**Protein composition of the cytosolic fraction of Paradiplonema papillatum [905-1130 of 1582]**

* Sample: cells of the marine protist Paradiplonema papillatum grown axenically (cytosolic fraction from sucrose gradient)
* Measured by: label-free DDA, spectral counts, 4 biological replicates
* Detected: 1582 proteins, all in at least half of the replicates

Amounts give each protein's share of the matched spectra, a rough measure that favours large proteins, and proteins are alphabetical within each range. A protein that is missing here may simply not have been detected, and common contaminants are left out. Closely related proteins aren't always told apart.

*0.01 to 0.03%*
* DIPPA_00088.mRNA.1, Probable deoxyhypusine synthase
* DIPPA_00126.mRNA.1, Alpha,alpha-trehalose-phosphate synthase
* DIPPA_00202.mRNA.1, Putative arsenite methyltransferase
* DIPPA_00413.mRNA.1
* DIPPA_00473.mRNA.1, hypothetical protein
* DIPPA_00968.mRNA.1, Ubiquitin thioesterase OTU1
* DIPPA_01283.mRNA.1
* DIPPA_01660.mRNA.1
* DIPPA_01757.mRNA.1
* DIPPA_02099.mRNA.1
* DIPPA_02302.mRNA.1
* DIPPA_02464.mRNA.1, Glutathione S-transferase
* DIPPA_02896.mRNA.1, conserved hypothetical protein
* DIPPA_02969.mRNA.1, nicotinamide phosphoribosyltransferase
* DIPPA_03052.mRNA.1, Serine/threonine-protein phosphatase 5
* DIPPA_03129.mRNA.1, Monothiol glutaredoxin-5 mitochondrial
* DIPPA_03606.mRNA.1, hypothetical protein
* DIPPA_03621.mRNA.1, Probable 3-hydroxyisobutyrate dehydrogenase mitochondrial
* DIPPA_04045.mRNA.1, NSFL1 cofactor p47 homolog
* DIPPA_04229.mRNA.1, 2-oxoglutarate dehydrogenase mitochondrial
* DIPPA_04372.mRNA.1, Eukaryotic translation initiation factor isoform 4G-2
* DIPPA_04479.mRNA.1, Protein unc-119
* DIPPA_04581.mRNA.1, Reticulocyte-binding protein 2 homolog a
* DIPPA_04637.mRNA.1, L-threonine ammonia-lyase
* DIPPA_04799.mRNA.1
* DIPPA_04817.mRNA.1
* DIPPA_04995.mRNA.1, Cell differentiation protein rcd1
* DIPPA_05106.mRNA.1, hypothetical protein
* DIPPA_05427.mRNA.1
* DIPPA_05503.mRNA.1, Mannose-6-phosphate isomerase
* DIPPA_05590.mRNA.1, DEAD-box ATP-dependent RNA helicase 7
* DIPPA_05613.mRNA.1, hypothetical protein
* DIPPA_05735.mRNA.1, Ubiquitin carboxyl-terminal hydrolase
* DIPPA_05927.mRNA.1, Protein disulfide-isomerase-like protein EhSep2
* DIPPA_05965.mRNA.1, hypothetical protein
* DIPPA_06103.mRNA.1, Thioredoxin-like protein 1
* DIPPA_06112.mRNA.1, NADH-cytochrome b5 reductase 2
* DIPPA_06545.mRNA.1, Autophagy-related protein 3
* DIPPA_06681.mRNA.1
* DIPPA_06902.mRNA.1
* DIPPA_07351.mRNA.1, H/ACA ribonucleoprotein complex subunit 2
* DIPPA_07422.mRNA.1, ATP phosphoribosyltransferase
* DIPPA_07830.mRNA.1, Probable 6-phosphogluconolactonase
* DIPPA_07891.mRNA.1, hypothetical protein
* DIPPA_08009.mRNA.1, Serine/threonine-protein phosphatase 4 regulatory subunit 2
* DIPPA_08027.mRNA.1, Protein SPIRAL1-like 2
* DIPPA_08181.mRNA.1, Cytochrome b-c1 complex subunit Rieske-3 mitochondrial
* DIPPA_08432.mRNA.1, Tryptophan--tRNA ligase cytoplasmic
* DIPPA_08482.mRNA.1, Probable cysteine--tRNA ligase
* DIPPA_08510.mRNA.1, Aspartate aminotransferase
* DIPPA_08627.mRNA.1, ATP synthase subunit delta mitochondrial
* DIPPA_08794.mRNA.1
* DIPPA_08963.mRNA.1, hypothetical protein AMSG_04703
* DIPPA_09060.mRNA.1, Probable exo-1 4-beta-xylosidase bxlB
* DIPPA_09080.mRNA.1
* DIPPA_09178.mRNA.1, Folic acid synthesis protein FOL1
* DIPPA_09209.mRNA.1, hypothetical protein
* DIPPA_09480.mRNA.1, Probable protein disulfide-isomerase A6
* DIPPA_09519.mRNA.1, Proteasome subunit beta type-3-A
* DIPPA_09620.mRNA.1, Vacuolar protein sorting-associated protein 29
* DIPPA_09664.mRNA.1
* DIPPA_09931.mRNA.1, hypothetical protein
* DIPPA_09991.mRNA.1, Uncharacterized protein C2F7.02c
* DIPPA_09999.mRNA.1, Protein translation factor SUI1 homolog
* DIPPA_10010.mRNA.1, Coiled-coil domain-containing protein 124 homolog
* DIPPA_10012.mRNA.1, Probable nucleoredoxin 1
* DIPPA_10014.mRNA.1
* DIPPA_10281.mRNA.1, Triosephosphate isomerase
* DIPPA_10323.mRNA.1
* DIPPA_10424.mRNA.1, Uncharacterized methyltransferase MAB_4481
* DIPPA_10718.mRNA.1
* DIPPA_10892.mRNA.1, Hercynine oxygenase
* DIPPA_11013.mRNA.1, hypothetical protein
* DIPPA_11350.mRNA.1, hypothetical protein
* DIPPA_11407.mRNA.1
* DIPPA_11434.mRNA.1, hypothetical protein
* DIPPA_11501.mRNA.1, Serine/threonine-protein phosphatase 4 catalytic subunit
* DIPPA_11583.mRNA.1, Pre-mRNA-processing factor 19
* DIPPA_11852.mRNA.1, Cysteine and histidine-rich domain-containing protein
* DIPPA_12123.mRNA.1, Polyadenylate-binding protein 2
* DIPPA_12226.mRNA.1, Probable NAD(P)H-dependent D-xylose reductase xyl1
* DIPPA_12251.mRNA.1
* DIPPA_12475.mRNA.1, Nascent polypeptide-associated complex subunit beta
* DIPPA_12540.mRNA.1, hypothetical protein
* DIPPA_12562.mRNA.1, Polyadenylate-binding protein RBP45
* DIPPA_12734.mRNA.1, DEAD-box ATP-dependent RNA helicase 52C
* DIPPA_12835.mRNA.1, Reticulocyte-binding protein 2 homolog a
* DIPPA_13179.mRNA.1, Sarcosine/dimethylglycine N-methyltransferase
* DIPPA_13472.mRNA.1, GILT-like protein C02D5.2
* DIPPA_13500.mRNA.1, 40S ribosomal protein S25
* DIPPA_13768.mRNA.1, AP-4 complex subunit mu
* DIPPA_13864.mRNA.1
* DIPPA_14004.mRNA.1, Polypyrimidine tract-binding protein homolog 3
* DIPPA_14395.mRNA.1, hypothetical protein
* DIPPA_14400.mRNA.1, Succinate dehydrogenase flavoprotein subunit 1 mitochondrial
* DIPPA_14469.mRNA.1, hypothetical protein
* DIPPA_14619.mRNA.1, hypothetical protein
* DIPPA_14725.mRNA.1, Putative sugar phosphate isomerase RF_0486
* DIPPA_14792.mRNA.1, hypothetical protein
* DIPPA_15126.mRNA.1, Cysteine-rich receptor-like protein kinase 40
* DIPPA_15179.mRNA.1, hypothetical protein
* DIPPA_15671.mRNA.1, Probable leucine aminopeptidase 1
* DIPPA_15808.mRNA.1, DNA-binding protein YN1551_1057
* DIPPA_16024.mRNA.1, Calbindin-32
* DIPPA_16081.mRNA.1
* DIPPA_16349.mRNA.1, hypothetical protein
* DIPPA_16504.mRNA.1, hypothetical protein
* DIPPA_16565.mRNA.1
* DIPPA_16742.mRNA.1, hypothetical protein
* DIPPA_16746.mRNA.1, GDP-mannose 3 5-epimerase
* DIPPA_16921.mRNA.1, hypothetical protein
* DIPPA_17612.mRNA.1, Adenylate kinase 1 chloroplastic
* DIPPA_17752.mRNA.1, Probable 3-mercaptopyruvate sulfurtransferase
* DIPPA_18127.mRNA.1, Ras-related protein Rab-6
* DIPPA_18211.mRNA.1, Bifunctional dihydrofolate reductase-thymidylate synthase
* DIPPA_18244.mRNA.1, Serine/threonine-protein phosphatase 2A regulatory subunit pppA
* DIPPA_18371.mRNA.1, Protein lap1
* DIPPA_18644.mRNA.1, Probable 3-hydroxybutyryl-CoA dehydrogenase
* DIPPA_18661.mRNA.1, Pumilio homolog 3
* DIPPA_18814.mRNA.1
* DIPPA_19232.mRNA.1, hypothetical protein DQ04_00191280
* DIPPA_19249.mRNA.1, Putative NADP-dependent oxidoreductase YfmJ
* DIPPA_19266.mRNA.1, Periplasmic beta-glucosidase
* DIPPA_19307.mRNA.1, Cold shock domain-containing protein 4
* DIPPA_19348.mRNA.1, hypothetical protein
* DIPPA_19391.mRNA.1, General negative regulator of transcription subunit 1
* DIPPA_19393.mRNA.1, Serine/threonine-protein phosphatase 5
* DIPPA_19512.mRNA.1
* DIPPA_19523.mRNA.1, hypothetical protein
* DIPPA_19612.mRNA.1, Uncharacterized protein YwbO
* DIPPA_19759.mRNA.1, Calcium-transporting ATPase sarcoplasmic/endoplasmic reticulum type
* DIPPA_19873.mRNA.1, Glutathione s-transferase kappa 2
* DIPPA_20034.mRNA.1, Methionine aminopeptidase 2B
* DIPPA_20064.mRNA.1, Vegetative incompatibility protein HET-E-1
* DIPPA_20093.mRNA.1, hypothetical protein
* DIPPA_20154.mRNA.1, hypothetical protein
* DIPPA_20475.mRNA.1, hypothetical protein
* DIPPA_20646.mRNA.1, hypothetical protein
* DIPPA_20806.mRNA.1, Glycylpeptide N-tetradecanoyltransferase 1
* DIPPA_21017.mRNA.1
* DIPPA_21176.mRNA.1
* DIPPA_21415.mRNA.1, Homoaconitase mitochondrial
* DIPPA_21439.mRNA.1, Protein couch potato
* DIPPA_21587.mRNA.1, U1 small nuclear ribonucleoprotein 70 kDa
* DIPPA_21639.mRNA.1, hypothetical protein
* DIPPA_21695.mRNA.1, Ran-binding protein 16
* DIPPA_22437.mRNA.1, ATP-dependent helicase NAM7
* DIPPA_22570.mRNA.1, hypothetical protein conserved
* DIPPA_22687.mRNA.1
* DIPPA_22750.mRNA.1, hypothetical protein
* DIPPA_22794.mRNA.1, Dynein assembly factor with WDR repeat domains 1
* DIPPA_23016.mRNA.1, Zinc finger CCCH domain-containing protein 11
* DIPPA_23194.mRNA.1, Eukaryotic translation initiation factor 5A-3
* DIPPA_23246.mRNA.1, Probable ubiquitin-conjugating enzyme E2 R521
* DIPPA_23254.mRNA.1
* DIPPA_23334.mRNA.1
* DIPPA_23427.mRNA.1, N-terminal acetyltransferase A complex catalytic subunit ard1
* DIPPA_23443.mRNA.1, hypothetical protein
* DIPPA_23460.mRNA.1
* DIPPA_23480.mRNA.1
* DIPPA_23659.mRNA.1, uncharacterized protein
* DIPPA_24054.mRNA.1, Developmentally-regulated GTP-binding protein 2 homolog
* DIPPA_24141.mRNA.1, Probable prefoldin subunit 4
* DIPPA_24243.mRNA.1, Cytochrome b5
* DIPPA_25050.mRNA.1, hypothetical protein DQ04_01051070
* DIPPA_25301.mRNA.1
* DIPPA_25401.mRNA.1, Probable splicing factor 3B subunit 3
* DIPPA_25878.mRNA.1, Leishmanolysin homolog
* DIPPA_25924.mRNA.1, Uncharacterized serine carboxypeptidase F13S12.6
* DIPPA_26140.mRNA.1, Ribonucleoside-diphosphate reductase small chain
* DIPPA_26295.mRNA.1, RNA-binding protein sym-2
* DIPPA_26834.mRNA.1, hypothetical protein
* DIPPA_26988.mRNA.1, Glutathione S-transferase class-mu 26 kDa isozyme 1
* DIPPA_27036.mRNA.1
* DIPPA_27139.mRNA.1, Lysosomal aspartic protease
* DIPPA_27292.mRNA.1, Tauropine dehydrogenase
* DIPPA_27371.mRNA.1, Poly polymerase
* DIPPA_27680.mRNA.1, DnaJ homolog subfamily C member 7 homolog
* DIPPA_27953.mRNA.1, hypothetical protein
* DIPPA_27979.mRNA.1, Sorting nexin 1
* DIPPA_28118.mRNA.1, Malate dehydrogenase
* DIPPA_28242.mRNA.1, Mitogen-activated protein kinase homolog NTF4
* DIPPA_28328.mRNA.1, hypothetical protein
* DIPPA_28393.mRNA.1
* DIPPA_29006.mRNA.1, hypothetical protein PTSG_04950
* DIPPA_29153.mRNA.1, Probable phosphoglucomutase cytoplasmic 2
* DIPPA_29274.mRNA.1, Beta-galactosidase 8
* DIPPA_29826.mRNA.1, Glutaredoxin-C2
* DIPPA_29898.mRNA.1, hypothetical protein
* DIPPA_30222.mRNA.1, hypothetical protein
* DIPPA_30245.mRNA.1, Cysteine proteinase
* DIPPA_30477.mRNA.1, hypothetical protein TM35_000152700
* DIPPA_30886.mRNA.1, hypothetical protein
* DIPPA_31386.mRNA.1, Cell division protein kinase 2 homolog CRK1
* DIPPA_31400.mRNA.1, Chaperonin HSP60 mitochondrial
* DIPPA_31664.mRNA.1, Methyltransferase-like protein 13
* DIPPA_31666.mRNA.1, Uncharacterized serine carboxypeptidase F41C3.5
* DIPPA_31845.mRNA.1, 60S ribosomal protein L7-2
* DIPPA_32249.mRNA.1, conserved Plasmodium protein unknown function
* DIPPA_32830.mRNA.1, Phosphoglycerate kinase glycosomal
* DIPPA_32832.mRNA.1, ABC transporter F family member 4
* DIPPA_32971.mRNA.1, predicted protein
* DIPPA_33092.mRNA.1
* DIPPA_33214.mRNA.1, Probable prefoldin subunit 2
* DIPPA_33465.mRNA.1, hypothetical protein
* DIPPA_33651.mRNA.1, DEAD-box ATP-dependent RNA helicase 25
* DIPPA_33976.mRNA.1, hypothetical protein
* DIPPA_34172.mRNA.1, Thiamine thiazole synthase 2
* DIPPA_34330.mRNA.1, hypothetical protein
* DIPPA_34500.mRNA.1, Ubiquitin carboxyl-terminal hydrolase 14
* DIPPA_34556.mRNA.1, Peptidyl-prolyl cis-trans isomerase slr1251
* DIPPA_34758.mRNA.1, Calreticulin
* DIPPA_34779.mRNA.1, Calreticulin
* DIPPA_34939.mRNA.1, ADP-ribosylation factor 1
* DIPPA_35038.mRNA.1, hypothetical protein
* DIPPA_35251.mRNA.1, Cold shock-like protein CspG
* DIPPA_35494.mRNA.1, Protein henna
* DIPPA_35588.mRNA.1, Heat shock 70 kDa protein, mitochondrial
* DIPPA_35604.mRNA.1, Heat shock 70 kDa protein mitochondrial
* DIPPA_35810.mRNA.1, Beta-adaptin-like protein A
* DIPPA_35887.mRNA.1, Polypyrimidine tract-binding protein homolog 3
* DIPPA_51590.mRNA.1
* DIPPA_59722.mRNA.1, Hydroxyacylglutathione hydrolase
* DIPPA_70102.mRNA.1, hypothetical protein
* DIPPA_70103.mRNA.1, hypothetical protein
* TR63202__c2_g2_i3__m.10084, #MITO 1 HMMTOP #PFAM PF02171.12 Piwi Piwi domain